# Slc30a9 (Proton-coupled zinc antiporter SLC30A9, mitochondrial) in Mus musculus

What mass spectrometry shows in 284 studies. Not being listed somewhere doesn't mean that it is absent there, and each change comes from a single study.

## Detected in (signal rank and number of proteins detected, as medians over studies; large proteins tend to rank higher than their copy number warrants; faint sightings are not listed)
* kidney tubules; no. 1100 of 6100 (2 studies, 1000 to 1300)
* dentate gyrus; no. 1100 of 4700 (1 study)
* heart left ventricle; no. 1200 of 4200 (5 studies, 530 to 1800)
* mini-oocytes; no. 1500 of 6000 (1 study)
* cardiomyocytes; no. 1200 of 3900 (2 studies, 1000 to 1400)
* thalamus; no. 1800 of 8800 (1 study)
* left ventricle; no. 1400 of 4700 (6 studies, 760 to 1700)
* cerebellum; no. 1600 of 6000 (7 studies, 900 to 3100)
* sperm; no. 1400 of 4200 (3 studies, 1400 to 2200)
* hypothalamus; no. 1700 of 6300 (5 studies, 1300 to 2600)
* right ventricle; no. 1500 of 4800 (4 studies, 810 to 1900)
* heart; no. 1500 of 4400 (24 studies, middle half 1300 to 1900)
* frontal cortex; no. 1700 of 5400 (2 studies, 1500 to 1900)
* full-grown oocytes; no. 1500 of 4200 (1 study)
* skeletal muscle fibers; no. 1000 of 1800 (1 study)
* olfactory bulb; no. 1800 of 5200 (2 studies, 1600 to 2100)
* left atrium; no. 1900 of 5300 (2 studies, 1700 to 2200)
* diaphragm; no. 2100 of 6100 (1 study)
* dorsal root ganglion; no. 2400 of 7900 (3 studies, 1300 to 3700)
* KP-1 cells; no. 1600 of 3600 (1 study)
* lung fibroblasts; no. 2300 of 7100 (1 study)
* NSC-34 cells; no. 2200 of 6300 (1 study)
* thoracic aorta; no. 2500 of 7900 (1 study)
* brain; no. 2200 of 5800 (28 studies, middle half 1800 to 2600)
* striatum; no. 2300 of 6500 (5 studies, 1600 to 2900)
* right atrium; no. 2100 of 5500 (2 studies, 2000 to 2300)
* MIN6 cells; no. 2600 of 8300 (1 study)
* retina; no. 1900 of 4500 (10 studies, middle half 1400 to 2300)
* heart infarct border zone; no. 1600 of 2900 (1 study)
* cortex; no. 2100 of 5400 (2 studies, 1600 to 2700)
* muscle; no. 1800 of 3500 (2 studies, 1600 to 2100)
* late 2-cell embryo; no. 2200 of 5200 (2 studies, 1800 to 2700)
* ventral tegmental area; no. 1800 of 3200 (1 study)
* oocytes; no. 1900 of 3700 (3 studies, 1800 to 2100)
* brain endothelial cells; no. 2300 of 5500 (3 studies, 1800 to 3400)
* soleus muscle; no. 2200 of 4900 (4 studies, 1100 to 3100)
* cultured hippocampal neurons; no. 2100 of 4400 (1 study)
* pancreatic islets; no. 3000 of 8400 (3 studies, 1300 to 3600)
* colon epithelium (Mus musculus with Citrobacter rodentium); no. 2600 of 6300 (1 study)
* prefrontal cortex; no. 2600 of 6200 (3 studies, 1900 to 2900)
* forebrain; no. 2900 of 7600 (1 study)
* primary neurons; no. 3200 of 9200 (1 study)
* late 1-cell embryo; no. 2400 of 5200 (2 studies, 1900 to 2900)
* cancer-associated fibroblasts; no. 2500 of 5500 (1 study)
* brainstem; no. 1900 of 3300 (1 study)
* hippocampal CA pyramidal cell layer; no. 2100 of 3800 (1 study)
* glomerulus; no. 2600 of 6100 (3 studies, 2000 to 3300)
* brown adipose tissue; no. 2300 of 4700 (8 studies, middle half 1800 to 2500)
* dentate gyrus granule cell layer; no. 2100 of 3700 (1 study)
* astrocytes; no. 2800 of 6800 (2 studies, 2200 to 3500)
* kidney; no. 2600 of 5800 (16 studies, middle half 2200 to 2800)
* MII oocytes; no. 2500 of 5200 (2 studies, 2000 to 3000)
* hippocampus; no. 2600 of 5300 (23 studies, middle half 2100 to 2900)
* MH22a cells; no. 2800 of 6300 (1 study)
* tibialis anterior muscle; no. 1900 of 2800 (1 study)
* muscle-tendon junction; no. 2100 of 3400 (1 study)
* round spermatids; no. 3100 of 7000 (1 study)
* spinal cord stem cell cultures; no. 2700 of 4900 (1 study)
* hepatocytes; no. 3300 of 7100 (2 studies, 3200 to 3300)
* cortical astrocytes; no. 3100 of 6500 (1 study)
* skeletal muscle; no. 2400 of 3800 (5 studies, 2000 to 2500)
* hippocampal neurons; no. 3400 of 7300 (2 studies, 3200 to 3500)
* cerebral cortex; no. 3200 of 6500 (10 studies, middle half 2700 to 3300)
* Y1 cells; no. 2300 of 3400 (1 study)
* quadriceps muscle; no. 2600 of 4200 (2 studies, 2100 to 3100)
* circle of Willis; no. 2600 of 4000 (1 study)
* sciatic nerve; no. 3500 of 7000 (3 studies, 3200 to 4000)
* GT1-7 cells; no. 2700 of 4200 (1 study)
* Neuro-2a cells; no. 3600 of 7200 (2 studies, 3500 to 3700)
* glomeruli; no. 4200 of 9700 (1 study)
* bone marrow-derived macrophages; no. 3700 of 7800 (1 study)
* gastrocnemius muscle; no. 2900 of 4700 (2 studies, 2800 to 3000)
* neural retina; no. 3400 of 6200 (2 studies, 2000 to 4700)
* gastric epithelial cells; no. 2800 of 4400 (1 study)
* Th17 cells; no. 3400 of 6000 (1 study)
* colon epithelial cells; no. 3400 of 6200 (2 studies, 2600 to 4200)
* spermatocytes; no. 3700 of 7000 (1 study)
* nucleus pulposus; no. 2900 of 4300 (1 study)
* adipose tissue; no. 3600 of 6500 (1 study)
* cortical neurons; no. 3500 of 6000 (5 studies, 2500 to 3700)
* hepatoma cells; no. 4200 of 8600 (1 study)
* fibroblasts; no. 4000 of 7900 (1 study)
* forebrain excitatory neurons; no. 3100 of 4700 (1 study)
* microglia; no. 3900 of 7400 (3 studies, 3800 to 5500)
* cortical neurons (Mus musculus with West Nile virus); no. 3200 of 4800 (1 study)
* podocytes; no. 3400 of 5500 (2 studies, 2200 to 4600)
* gonadal adipose tissue; no. 3700 of 6400 (1 study)
* liver; no. 3800 of 6800 (23 studies, middle half 3500 to 4300)
* large intestine; no. 4100 of 7300 (1 study)
* hematopoietic progenitor cells; no. 3900 of 6600 (1 study)
* colon; no. 3900 of 6600 (2 studies, 1600 to 6200)
* stomach; no. 4200 of 7400 (2 studies, 3300 to 5100)
* ovary; no. 4100 of 6900 (2 studies, 3700 to 4400)
* subcutaneous white adipose tissue; no. 4100 of 7100 (2 studies, 3400 to 4900)
* subcutaneous adipose tissue; no. 4600 of 8700 (1 study)
* bone marrow; no. 3900 of 6200 (1 study)
* B16-F10 cells; no. 4300 of 7400 (1 study)
* lung; no. 4100 of 6800 (8 studies, middle half 3500 to 4600)
* spleen; no. 4500 of 7600 (4 studies, 2200 to 5300)
* N9 microglia; no. 4100 of 6300 (1 study)
* embryonic fibroblasts; no. 4500 of 7600 (6 studies, 3700 to 6100)
* spinal cord macrophages; no. 4800 of 8400 (1 study)
* visceral adipose tissue; no. 4900 of 8700 (1 study)
* cardiac outflow tract; no. 4300 of 6200 (1 study)
* Th2 cells; no. 4600 of 7100 (1 study)
* spermatogonia; no. 4700 of 7300 (1 study)
* CD8+ T cells; no. 4900 of 7700 (1 study)
* testis; no. 5400 of 9500 (2 studies, 4900 to 5900)
* IMG microglial cells; no. 5000 of 7800 (2 studies, 4900 to 5000)
* embryo head; no. 4900 of 7400 (1 study)
* cultured microglia; no. 4900 of 7000 (1 study)
* kidney glomerulus; no. 6100 of 8800 (1 study)

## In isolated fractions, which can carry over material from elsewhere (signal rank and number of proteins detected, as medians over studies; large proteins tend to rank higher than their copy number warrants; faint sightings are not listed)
* hippocampus, autophagic vesicles; no. 240 of 1800 (1 study)
* heart, mitochondria; no. 320 of 2200 (2 studies, 260 to 390)
* heart, membranes; no. 720 of 4900 (1 study)
* hippocampus, synaptosomes; no. 980 of 8100 (1 study)
* brown adipose tissue, mitochondria; no. 830 of 4300 (1 study)
* brain, mitochondria; no. 660 of 2500 (2 studies, 530 to 780)
* bone marrow, membranes; no. 1200 of 8500 (1 study)
* retina, membranes; no. 890 of 4200 (1 study)
* cerebellum, synaptic membranes; no. 770 of 3000 (1 study)
* cerebral cortex, synaptosomes; no. 1300 of 6400 (2 studies, 1100 to 1400)
* brown adipocytes, mitochondria; no. 950 of 3200 (1 study)
* brain, membranes; no. 1200 of 3900 (1 study)
* cerebral cortex, synaptoneurosomes; no. 2000 of 8600 (1 study)
* striatum, synaptosomes; no. 2200 of 7800 (1 study)

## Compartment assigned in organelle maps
* mitochondrion; cortical neurons

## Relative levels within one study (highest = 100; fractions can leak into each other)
* brain 100, kidney 79, liver 33
* kidney 100, brain 83, liver 58
* brain 100, heart 97, kidney 50, stomach 43, down to large intestine 29
* dorsal spinal cord 100, dorsal root ganglion 50, sciatic nerve 32
* fractions of 4T1 cells: motile vesicles 100, 2800 g pellet 80, blebbisomes 76, small extracellular vesicles 41, down to large extracellular vesicles 20

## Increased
* anti-IgM + anti-CD40 + IL-4 (40 h) vs naive [B cells purified from lymph nodes of adult C57BL/6 mice]: quantified only in IgM + CD40 + IL-4 (n=3)
* 4 weeks vs 1 week of age [brain of C57BL/6J mice]: 1.7x (n=9)
* CD3/CD28 activation for 24 h vs non-stimulated, empty vector [primary CD4+ T cells from mice transduced with an empty vector]: 1.8x (n=4)
* CD3/CD28 activation for 48 h vs non-stimulated, empty vector [primary CD4+ T cells from mice transduced with an empty vector]: 2.3x (n=4)
* CYLD-deficient vs wild-type, day 3 of reprogramming [mouse embryonic fibroblasts and early iPSC colonies during reprogramming with Yamanaka factors]: 1.7x (n=3)
* CYLD-deficient vs wild-type, day 4 of reprogramming [mouse embryonic fibroblasts and early iPSC colonies during reprogramming with Yamanaka factors]: 1.9x (n=3)
* Elp3 knockout vs control, both with 50 nM rapamycin [mouse EPP2 pancreatic cancer cells with doxycycline-induced Cas9]: 1.5x (n=5)
* Ssbp1 knockout vs control [ultrapure mitochondria isolated from hearts of 17-week-old mice]: 1.5x (n=5)
* Tfam knockout vs control [Percoll-purified mitochondria from hearts of mice]: 1.6x (n=2)
* 4 weeks vs 1 week of age [kidney of C57BL/6J mice]: 1.8x (n=10)
* DEN-induced tumor vs saline-treated liver [mitochondria isolated from liver of adult C3H/HeJ mice]: 2.5x (n=8)
* DEN-induced tumor vs nontumor tissue of DEN-treated mice [mitochondria isolated from liver of adult C3H/HeJ mice]: 1.7x (n=9)
* IMT vs vehicle, both on a chow diet [liver tissue of adult male C57BL/6N mice on a chow diet]: 2x (n=3)
* IMT vs vehicle, both on a high-fat diet [liver tissue of adult male C57BL/6N mice on a high-fat diet]: 2x (n=3)
* IMT vs vehicle, both on a chow diet [ultrapure mitochondria isolated from liver of adult male C57BL/6N mice on a chow diet]: 1.6x (n=3)
* IMT vs vehicle, both on a high-fat diet [ultrapure mitochondria isolated from liver of adult male C57BL/6N mice on a high-fat diet]: 2x (n=3)
* zygotene vs leptotene spermatocytes [sorted male germ cells from mouse testis]: 1.6x (n=3)
* cold (5 °C) vs thermoneutral (30 °C), 3 weeks [subcutaneous white adipose tissue of male C57BL/6J mice]: 1.7x (n=5)
* hypoxia vs normoxia, wild type [murine T cells]: quantified only in WT hypoxia (n=4)

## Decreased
* insulin glargine vs vehicle, in Atm knockout [cerebellum of adult mice]: 2x (n=3)
* heterozygous Chchd10 mutant knock-in vs wild type [heart tissue of mice]: 1.9x (n=4)
* cardiac-specific Cox10 knockout vs wild type [heart of young mice]: 1.4x (n=5)
* Rbm20-R636Q homozygous (DCM) vs wild type, both given PBS [hearts of mice]: 1.5x (n=4)
* Rbm20 P635L knock-in vs wild type [NP-40 soluble fraction of left ventricles of 14-17 week old mice]: 1.9x (n=6)
* Rbm20 R636Q knock-in vs wild type [NP-40 soluble fraction of left ventricles of 14-17 week old mice]: 2.4x (n=6)
* unilateral ureteral obstruction vs sham operation [kidney of adult mice]: quantified only in Sham (n=5)
* Pkp2 conditional knockout vs control [right ventricle of mice]: 1.5x (n=5)

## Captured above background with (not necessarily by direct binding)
* astrocyte TurboID endfoot pull-down vs tdTomato control pull-down, both PBS-injected [streptavidin pull-downs of biotinylated proteins from isolated cortical blood vessels of adult mice with astrocyte-specific AAV expression]: 2.7x (n=3)
* astrocyte TurboID endfoot pull-down vs tdTomato control pull-down, both LPS-injected [streptavidin pull-downs of biotinylated proteins from isolated cortical blood vessels of adult mice with astrocyte-specific AAV expression]: 3.5x (n=3)

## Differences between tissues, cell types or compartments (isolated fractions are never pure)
* MoVes vs small EVs [extracellular vesicles from mouse 4T1 breast cancer cells]: 2.8x higher (n=3)
* MoVes vs large EVs [extracellular vesicles from mouse 4T1 breast cancer cells]: 4.3x higher (n=3)
* isolated brain endothelial cells vs full brain tissue [Mus musculus]: 1.7x lower (n=4)
* cerebellum vs hippocampus, males [Mus musculus synaptic membranes]: 1.8x higher (n=4)
* dorsal spinal cord vs dorsal root ganglia [Mus musculus]: 2x higher (n=6)
* liver vs brain [Mus musculus]: 3x lower (n=2)
* liver vs brain [Mus musculus]: 1.5x lower (n=2)
* lung vs kidney [Mus musculus]: quantified only in kidney (n=3)
* podocytes vs endothelial cells [Mus musculus]: 1.9x higher (n=5)
* outer nuclear layer vs photoreceptor segments, in control mice [Mus musculus]: 19x lower (n=6)